## CAP1 (Adenylyl cyclase-associated protein), Oryctolagus cuniculus

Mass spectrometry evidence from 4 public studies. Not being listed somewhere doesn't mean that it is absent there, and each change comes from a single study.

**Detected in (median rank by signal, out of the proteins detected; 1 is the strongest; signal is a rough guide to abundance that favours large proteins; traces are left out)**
seminal plasma | rank 42 of 460 (1 study)
liver (Oryctolagus cuniculus with Rabbit haemorrhagic disease virus) | rank 260 of 1200 (1 study)
liver | rank 300 of 1100 (1 study)
heart left ventricle | rank 780 of 4300 (1 study)

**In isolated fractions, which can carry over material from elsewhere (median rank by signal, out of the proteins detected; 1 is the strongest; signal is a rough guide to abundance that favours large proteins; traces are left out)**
brain, extracellular vesicles | rank 160 of 1600 (1 study)
sperm, membranes | rank 140 of 680 (1 study)